# Homo sapiens SERPINF2 (Alpha-2-antiplasmin)

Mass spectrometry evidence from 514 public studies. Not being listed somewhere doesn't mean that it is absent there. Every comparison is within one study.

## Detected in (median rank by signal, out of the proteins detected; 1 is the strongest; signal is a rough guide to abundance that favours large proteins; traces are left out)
  amniotic fluid; no. 60 of 1700 (2 studies, 56 to 63)
  surgical drain fluid; no. 85 of 1700 (1 study)
  cerebral thrombus; no. 53 of 530 (1 study)
  olfactory mucosa; no. 140 of 3300 (1 study)
  drain fluid; no. 100 of 1500 (1 study)
  semen; no. 73 of 720 (1 study)
  kidney perfusate; no. 49 of 310 (1 study)
  aortic valve; no. 170 of 3800 (1 study)
  follicular fluid; no. 68 of 590 (2 studies, 57 to 80)
  exhaled breath condensate; no. 48 of 270 (1 study)
  gingival crevicular fluid (Homo sapiens with microbial community); no. 160 of 2500 (1 study)
  aqueous humor; no. 85 of 700 (7 studies, 61 to 130)
  mural thrombus; no. 140 of 1700 (1 study)
  wound fluid; no. 91 of 750 (1 study)
  bile; no. 150 of 2000 (2 studies, 130 to 180)
  bronchoalveolar lavage fluid (Homo sapiens with Severe acute respiratory syndrome coronavirus 2); no. 95 of 720 (1 study)
  cerebrospinal fluid; no. 94 of 680 (34 studies, middle half 74 to 120)
  exhaled breath condensate (Homo sapiens with Mycobacterium tuberculosis); no. 57 of 240 (1 study)
  cord blood plasma; no. 45 of 150 (1 study)
  blood plasma; no. 68 of 320 (79 studies, middle half 57 to 78)
  blood plasma (Homo sapiens with Severe acute respiratory syndrome coronavirus 2); no. 66 of 290 (1 study)
  nasal secretions; no. 140 of 1400 (1 study)
  sonicate fluid; no. 170 of 1900 (2 studies, 160 to 190)
  bronchoalveolar lavage fluid; no. 170 of 1800 (5 studies, 110 to 1900)
  blood serum; no. 74 of 310 (36 studies, middle half 62 to 88)
  IVF culture medium; no. 39 of 88 (1 study)
  intervertebral disc; no. 160 of 1400 (1 study)
  synovial fluid; no. 77 of 310 (3 studies, 59 to 80)
  blood; no. 150 of 950 (3 studies, 95 to 1000)
  vitreous humor; no. 140 of 600 (4 studies, 110 to 210)
  thoracic aorta; no. 460 of 6800 (1 study)
  pleura; no. 460 of 5500 (1 study)
  liver metastasis; no. 520 of 7000 (1 study)
  femoral artery; no. 380 of 3600 (1 study)
  platelet-rich fibrin; no. 86 of 180 (1 study)
  cerebrospinal fluid (Homo sapiens with Streptococcus pneumoniae); no. 83 of 160 (1 study)
  seroma fluid; no. 95 of 210 (1 study)
  synovial membrane; no. 580 of 7000 (1 study)
  abdominal aorta; no. 190 of 600 (1 study)
  breast milk; no. 170 of 460 (1 study)
  carotid atherosclerotic plaque; no. 440 of 3000 (2 studies, 310 to 560)
  thrombus; no. 340 of 1800 (2 studies, 160 to 510)
  interventricular septum; no. 590 of 5400 (1 study)
  mammary gland; no. 260 of 950 (1 study)
  tear fluid; no. 450 of 2700 (6 studies, 330 to 1100)
  ovary; no. 420 of 2300 (1 study)
  mitral valve; no. 380 of 1900 (2 studies, 360 to 400)
  intervertebral disc (Homo sapiens with Mycobacterium tuberculosis); no. 330 of 1400 (1 study)
  lymph node perfusate; no. 360 of 1500 (1 study)
  dermis; no. 470 of 2500 (2 studies, 62 to 880)
  uterine fluid; no. 480 of 2400 (1 study)
  intermediate monocytes; no. 640 of 4100 (1 study)
  urine; no. 340 of 1100 (11 studies, middle half 300 to 490)
  sputum; no. 440 of 1800 (2 studies, 410 to 470)
  carotid artery; no. 490 of 2200 (1 study)
  dental pulp; no. 320 of 870 (1 study)
  skull; no. 730 of 4200 (2 studies, 390 to 1100)
  feces; no. 280 of 610 (1 study)
  colon submucosa/wall; no. 640 of 3000 (1 study)
  skeletal muscle interstitial fluid; no. 230 of 380 (1 study)
  seminal vesicle; no. 500 of 1800 (1 study)
  visceral adipose tissue; no. 580 of 2300 (3 studies, 450 to 980)
  adrenal medulla; no. 620 of 2400 (1 study)
  coronary artery; no. 390 of 880 (1 study)
  right ventricle myocardium; no. 670 of 2600 (1 study)
  skin; no. 780 of 3400 (11 studies, middle half 570 to 930)
  lung; no. 770 of 3200 (8 studies, middle half 600 to 1200)
  urinary bladder; no. 920 of 4600 (1 study)
  subcutaneous adipose tissue; no. 760 of 3100 (4 studies, 650 to 960)
  paraganglioma; no. 810 of 3500 (1 study)
  ovarian carcinoma; no. 930 of 4400 (1 study)
  left atrium; no. 1000 of 5300 (1 study)
  placental villi (Homo sapiens with Zika virus); no. 810 of 3200 (1 study)
  lung tumor; no. 1100 of 5700 (4 studies, 910 to 1500)
  right atrium; no. 1100 of 5200 (2 studies, 960 to 1200)
  saliva; no. 400 of 770 (3 studies, 260 to 440)
  left atrial appendage; no. 690 of 2200 (1 study)
  hepatocyte spheroids; no. 900 of 3700 (1 study)
  breast; no. 770 of 2600 (5 studies, 280 to 1100)
  anus; no. 760 of 2600 (1 study)
  placental villi; no. 860 of 3200 (1 study)
  metastatic pancreatic ductal adenocarcinoma tumor; no. 1300 of 7000 (1 study)
  right atrial appendage; no. 980 of 3900 (1 study)
  feces (microbial community with Homo sapiens); no. 370 of 550 (1 study)
  muscle-tendon tissue; no. 890 of 3000 (1 study)
  infrarenal aorta; no. 790 of 2300 (1 study)
  dermal interstitial fluid; no. 590 of 1300 (1 study)
  lymph node; no. 740 of 2000 (1 study)
  appendix; no. 750 of 2000 (1 study)
  uterosacral ligament; no. 490 of 870 (1 study)
  placenta; no. 770 of 2000 (2 studies, 420 to 1100)
  left ventricle; no. 1300 of 5000 (5 studies, 1000 to 1500)
  glioblastoma; no. 1200 of 4300 (2 studies, 630 to 1700)
  pancreatic tumor; no. 1300 of 5100 (4 studies, 750 to 1700)
  exocrine pancreas parenchyma; no. 1400 of 5900 (1 study)
  ovarian tumor; no. 1600 of 7300 (3 studies, 1100 to 2600)
  skull bone marrow; no. 1200 of 4300 (1 study)
  gingival crevicular fluid; no. 540 of 880 (1 study)
  adrenal gland; no. 1500 of 6900 (2 studies, 1100 to 1900)
  sural nerve; no. 560 of 920 (1 study)
  anterior lens capsule; no. 1400 of 5500 (1 study)
  thyroid; no. 840 of 1900 (3 studies, 760 to 1200)
  colon; no. 1300 of 4400 (5 studies, 380 to 1700)
  thyroid gland; no. 1300 of 4100 (2 studies, 490 to 2000)
  pelvis; no. 1500 of 5400 (1 study)
  head and neck squamous cell carcinoma tumor; no. 1900 of 9200 (1 study)
  left ventricle myocardium; no. 1100 of 2700 (2 studies, 710 to 1400)
  meninges; no. 1100 of 2800 (2 studies, 680 to 1500)
  melanoma; no. 1600 of 6100 (2 studies, 1400 to 1900)
  oral squamous cell carcinoma; no. 1400 of 4600 (1 study)
  vertebra; no. 1600 of 5700 (1 study)
  colon mucosa; no. 1300 of 3700 (4 studies, 1100 to 2900)
  occipital artery; no. 1400 of 4200 (1 study)
  craniopharyngioma; no. 1300 of 3600 (1 study)
  heart left ventricle; no. 1400 of 4000 (4 studies, 1200 to 2200)
  intestine; no. 1000 of 2200 (1 study)
  colorectal tumor; no. 1400 of 4000 (5 studies, 720 to 2500)
  saliva (microbial community with Homo sapiens); no. 860 of 1400 (1 study)
  soleus muscle; no. 1400 of 3600 (1 study)
  medulloblastoma; no. 2100 of 7700 (2 studies, 1700 to 2500)
  liver; no. 1700 of 4800 (17 studies, middle half 1500 to 2100)
  nasal mucosa; no. 1500 of 4000 (1 study)
  rectal cancer; no. 1600 of 4000 (1 study)
  pancreatic tumor stroma; no. 1100 of 1900 (1 study)
  Burkitt lymphoma tumor; no. 1700 of 4900 (1 study)
  esophageal epithelium; no. 1200 of 2500 (1 study)
  decidua; no. 1100 of 1900 (1 study)
  chorionic villi; no. 980 of 1500 (1 study)
  frontal lobe; no. 1400 of 3000 (1 study)
  sperm; no. 2000 of 5300 (2 studies, 1000 to 2900)
  pancreatic neuroendocrine neoplasm; no. 2200 of 7000 (1 study)
  tumor interstitial fluid; no. 1300 of 2200 (1 study)
  kidney; no. 1600 of 3700 (4 studies, 710 to 2800)
  blood platelets; no. 1600 of 3700 (2 studies, 930 to 2400)
  tonsil; no. 1600 of 3600 (2 studies, 680 to 2600)
  jejunal mucosa; no. 2200 of 6400 (1 study)
  kidney tubulointerstitium; no. 2300 of 6800 (1 study)
  vertebra bone marrow; no. 2000 of 5400 (1 study)
  kidney cortex; no. 2200 of 6200 (1 study)
  medulloblastoma tumor; no. 2600 of 8300 (1 study)
  trigeminal ganglion; no. 1400 of 2300 (1 study)
  pancreatic stroma; no. 1300 of 2000 (1 study)
  neutrophils; no. 2000 of 5000 (1 study)
  prostate; no. 1500 of 2500 (3 studies, 1500 to 3300)
  breast tumor; no. 1800 of 3900 (4 studies, 1100 to 2800)
  esophagus; no. 2300 of 5800 (3 studies, 2200 to 2500)
  tumor; no. 2400 of 6200 (1 study)
  skeletal muscle fibers; no. 1400 of 2300 (2 studies, 1400 to 1500)
  pelvis bone marrow; no. 2200 of 5500 (1 study)
  glioblastoma tumor; no. 1700 of 3100 (1 study)
  liver spheroids; no. 2400 of 5900 (1 study)
  skeletal muscle; no. 1700 of 3000 (9 studies, middle half 1000 to 2100)
  dental plaque (microbial community with Homo sapiens); no. 1600 of 2500 (1 study)
  skin mast cells; no. 1800 of 2900 (1 study)
  melanoma tumor; no. 1700 of 2700 (1 study)
  adipose tissue mast cells; no. 1800 of 3000 (1 study)
  platelets; no. 2000 of 3500 (2 studies, 1700 to 2300)
  brain; no. 2700 of 6300 (1 study)
  myocardium; no. 1900 of 2800 (1 study)
  temporal artery; no. 2300 of 4200 (1 study)
  peripheral blood mononuclear cells; no. 3000 of 6500 (2 studies, 2500 to 3500)
  bile duct; no. 2600 of 4600 (1 study)
  primary hepatocytes; no. 2900 of 5400 (2 studies, 2600 to 3200)
  naive T cells; no. 2900 of 5400 (1 study)
  hepatocytes; no. 2700 of 4500 (5 studies, 860 to 2800)
  ileum; no. 2400 of 3500 (1 study)
  high-grade glioma; no. 2900 of 4600 (1 study)
  colorectal adenoma; no. 3500 of 6300 (2 studies, 3200 to 3800)
  pancreas; no. 3700 of 6400 (2 studies, 3400 to 4100)
  kidney tubules; no. 3300 of 5000 (1 study)
  cerebral cortex; no. 3800 of 6200 (2 studies, 3600 to 4100)
  colon goblet cells; no. 4000 of 6800 (1 study)

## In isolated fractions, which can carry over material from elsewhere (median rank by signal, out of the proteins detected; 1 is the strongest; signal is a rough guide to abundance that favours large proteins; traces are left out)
  amniotic fluid, depleted of abundant proteins (Homo sapiens with Human cytomegalovirus); no. 34 of 960 (1 study)
  leukocyte- and platelet-rich fibrin, culture medium; no. 44 of 900 (1 study)
  blood plasma, depleted of abundant proteins (Homo sapiens with Salmonella enterica); no. 31 of 350 (1 study)
  HepG2 cells, culture medium; no. 57 of 1100 (1 study)
  blood plasma, depleted of abundant proteins; no. 42 of 480 (40 studies, middle half 36 to 53)
  ascites, extracellular vesicles; no. 81 of 1600 (2 studies, 66 to 96)
  blood plasma, perchloric acid-soluble fraction; no. 53 of 660 (1 study)
  blood serum, depleted of abundant proteins; no. 48 of 420 (21 studies, middle half 42 to 56)
  cerebrospinal fluid, extracellular vesicles; no. 86 of 1300 (1 study)
  synovial fluid, depleted of abundant proteins; no. 49 of 350 (1 study)
  blood, depleted of abundant proteins; no. 74 of 710 (1 study)
  kidney machine perfusate, depleted of abundant proteins; no. 73 of 600 (1 study)
  vitreous humor, depleted of abundant proteins; no. 45 of 210 (1 study)
  cerebrospinal fluid, depleted of abundant proteins; no. 86 of 750 (3 studies, 67 to 100)
  blood plasma, extracellular vesicles; no. 95 of 810 (9 studies, middle half 82 to 140)
  blood plasma, HDL; no. 47 of 200 (1 study)
  dental calculus, insoluble fraction (microbial community with Homo sapiens); no. 61 of 290 (1 study)
  cerebrospinal fluid, bead-enriched fraction; no. 110 of 880 (1 study)
  ascites, depleted of abundant proteins; no. 79 of 420 (1 study)
  ascites, soluble fraction; no. 78 of 380 (1 study)
  platelets, secretome; no. 190 of 1900 (1 study)
  pericardial fluid, depleted of abundant proteins; no. 88 of 380 (1 study)
  blood serum, extracellular vesicles (Homo sapiens with Mycobacterium tuberculosis); no. 93 of 390 (1 study)
  blood plasma, extracellular vesicles (Homo sapiens with Leishmania infantum); no. 86 of 300 (1 study)
  blood serum, extracellular vesicles; no. 120 of 580 (2 studies, 84 to 160)
  wound fluid, peptide fraction (<30 kDa filtrate); no. 160 of 840 (1 study)
  urine, extracellular vesicles; no. 260 of 2200 (4 studies, 190 to 470)
  bronchoalveolar lavage fluid, depleted of abundant proteins; no. 220 of 1200 (2 studies, 150 to 280)
  hemodialysis filter membrane eluate, eluate; no. 220 of 1000 (1 study)
  amniotic fluid, extracellular vesicles; no. 400 of 3400 (3 studies, 250 to 660)
  skin, cellular extract; no. 380 of 1500 (1 study)
  breast adipose tissue, extracellular vesicles; no. 670 of 2300 (1 study)

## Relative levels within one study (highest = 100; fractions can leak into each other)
  hepatocytes 100, Kupffer cells 12
  dermis 100, stratum corneum 81, subcutis 67, epidermis 16
  stromal vascular fraction 100, white adipose tissue 8

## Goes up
  severe vs mild COVID-19 — extracellular vesicles isolated from human blood plasma — 1.9× (n=8)
  complicated lesion vs healthy artery — human carotid artery tissue — quantified only in Complicated lesion (n=5)
  1% blood spike-in vs no blood — cerebrospinal fluid from human donors — 1.9× (n=4)
  subarachnoid hemorrhage vs control — cerebrospinal fluid from human patients — 1.9× (n=4)
  toxic epidermal necrolysis vs healthy skin — pan-cytokeratin-positive keratinocytes laser-microdissected from FFPE skin biopsies of people — 4.3× (n=5)
  basal-out suspension culture vs Matrigel culture, both in differentiation medium for 6 days — human jejunal enteroids derived from adult stem cells — quantified only in Basal-out enteroids (n=4)
  apical-out suspension culture vs Matrigel culture, both in differentiation medium for 6 days — human jejunal enteroids derived from adult stem cells — quantified only in Apical-out enteroids (n=4)
  acinar cell carcinoma vs normal — formalin-fixed paraffin-embedded pancreas tissue from people — 2.6× (n=9)
  pancreatoblastoma vs normal — formalin-fixed paraffin-embedded pancreas tissue from people — 3× (n=9)
  pancreatic ductal adenocarcinoma vs normal — formalin-fixed paraffin-embedded pancreas tissue from people — 4.6× (n=9)
  HFrEF with right ventricular dysfunction vs non-failing donor hearts — right ventricular myocardium of human hearts — 1.6× (n=10)
  2 days after wounding vs 1 day after wounding — full-thickness skin biopsies from leg wounds of healthy older adults — 1.6× (n=14)
  7 days after wounding vs 1 day after wounding — full-thickness skin biopsies from leg wounds of healthy older adults — 1.6× (n=14)
  stage T1 grade 2-3 vs stage Ta grade 1 tumours — urothelial bladder cancer tissue from patients — 13× (n=6)
  stage T2-T3 grade 3 vs stage Ta grade 1 tumours — urothelial bladder cancer tissue from patients — 70× (n=6)
  CKD stage 5 vs healthy controls — urine of adult people — 2.4× (n=6)
  CKD stage 5 vs CKD stage 1 — urine of adult people — 3.5× (n=9)
  reconditioning with whole blood vs decellularized — tissue-engineered human veins — 3.9× (n=15)
  proliferative diabetic retinopathy vs idiopathic epiretinal membrane — vitreous humor of patients undergoing vitrectomy, depleted of abundant proteins — 1.8× (n=4)

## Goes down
  adrenocortical tumour vs normal adrenal tissue — adrenal gland tissue from children — 1.6× (n=32)
  activated platelet-rich plasma vs platelet-poor plasma — blood plasma fractions of elderly patients after depletion of abundant proteins — 1.6× (n=32)
  7 days storage vs immediate processing, citrate tube — large extracellular vesicles isolated from blood plasma of healthy adults — 13× (n=3)
  triple-negative breast tumor vs matched adjacent non-tumor tissue — surgically resected breast tissue from patients with triple-negative breast cancer — 3.1× (n=9)
  colorectal cancer tumor vs adjacent normal tissue — colon tissue from colorectal cancer patients — 1.7× (n=45)
  colorectal adenocarcinoma vs matched benign colonic mucosa — colorectal adenocarcinoma tissue of colorectal cancer patients vs colonic mucosa of colorectal cancer patients — 1.7× (n=15)
  neoplastic parenchyma vs histologically healthy acinar parenchyma — microdissected parenchymal regions of pancreas from pancreatic ductal adenocarcinoma patients — 2.2× (n=9)
  primary ciliary dyskinesia vs cystic fibrosis before therapy — sputum of adults and adolescents — 1.8× (n=29)
  Crohn's disease vs healthy controls — urine of human adults — 2.4× (n=50)

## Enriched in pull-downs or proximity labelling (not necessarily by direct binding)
  streptolysin O pull-down vs GFP pull-down, 50% plasma — pooled human plasma affinity-enriched on Strep-Tactin resin with a tagged bait — quantified only in SLO 50% (n=3, technical repeats)
  OxPAPC liposome pull-down vs PAPC liposome pull-down, CHAPS eluate — streptavidin-bead pull-downs from pooled human blood plasma — 2.4× (n=3)
  OxPAPC liposome pull-down vs PAPC liposome pull-down, SDS eluate — streptavidin-bead pull-downs from pooled human blood plasma — 2.7× (n=3)

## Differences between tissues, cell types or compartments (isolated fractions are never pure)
  primary adipocytes vs stromal vascular fraction — Homo sapiens — 20× lower (n=7)
  EV-rich SEC fraction vs bulk protein SEC fraction — Homo sapiens ascites — 2.1× lower (n=12)
  hepatic stellate cells vs hepatocytes — Homo sapiens — quantified only in Hepatocytes (n=3)
  liver sinusoidal endothelial cells vs hepatocytes — Homo sapiens — quantified only in Hepatocytes (n=3)
  stroma vs tumor epithelium — Homo sapiens — 3.4× higher (n=15)
  red blood cells vs dermal interstitial fluid — Homo sapiens — 160× lower (n=5)
  skull vs vertebra — Homo sapiens — 1.6× higher (n=15)
  subacromial bursa vs supraspinatus tendon — Homo sapiens — 2.2× lower (n=7)
  synovial fluid vs blood plasma — Homo sapiens — 1.8× lower (n=9)
  whole adipose tissue vs stromal vascular fraction — Homo sapiens — 8.9× lower (n=7)